**Chromodomain-helicase-DNA-binding protein Mi-2 homolog (Mi-2) in Drosophila melanogaster**

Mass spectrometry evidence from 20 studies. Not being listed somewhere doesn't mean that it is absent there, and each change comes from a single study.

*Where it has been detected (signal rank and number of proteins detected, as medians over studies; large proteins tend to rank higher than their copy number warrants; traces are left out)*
  S2R+ cells  #190 of 4200 (1 study)
  preblastoderm embryo extract  #640 of 2500 (1 study)
  prepupa  #1600 of 6900 (1 study)
  S2 cells  #740 of 1400 (1 study)
  embryo  #820 of 1600 (1 study)
  S2 cells (Drosophila melanogaster with Cricket paralysis virus)  #750 of 1400 (1 study)
  head  #1600 of 5300 (3 studies, 1300 to 2500)
  larva  #1600 of 5100 (2 studies, 1400 to 1700)
  testis  #1700 of 5700 (1 study)
  whole body  #2700 of 4900 (2 studies, 2100 to 3300)

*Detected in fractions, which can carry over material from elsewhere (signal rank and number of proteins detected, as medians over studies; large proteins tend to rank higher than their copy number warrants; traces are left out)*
  embryo, nuclear matrix  #77 of 1300 (1 study)
  ovarian somatic cells, chromatin  #120 of 690 (1 study)
  embryo, nucleus  #310 of 3600 (1 study)
  Kc167 cells, nucleus  #360 of 3600 (1 study)
  L2-4 cells, final pellet  #440 of 3300 (1 study)
  S2 cells, lipid droplets  #750 of 4100 (1 study)

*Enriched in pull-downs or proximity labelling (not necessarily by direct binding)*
  NTAP-Ph pull-down vs mock pull-down, in anti-protein A pull-downs from cryo-milled Drosophila melanogaster embryos: 4-fold (n=3)
  anti-dCoREST pull-down vs IgG control, in anti-dCoREST pull-downs from nuclear extracts of Drosophila melanogaster S2 cells: 2.2-fold (n=4)
  hangover-FLAG anti-FLAG IP vs untagged control anti-FLAG IP, in nuclear extracts of Drosophila S2 cells: 48-fold (n=3)
  hangover-GFP anti-GFP IP vs untagged control anti-GFP IP, in nuclear extracts of Drosophila S2 cells: 270-fold (n=3)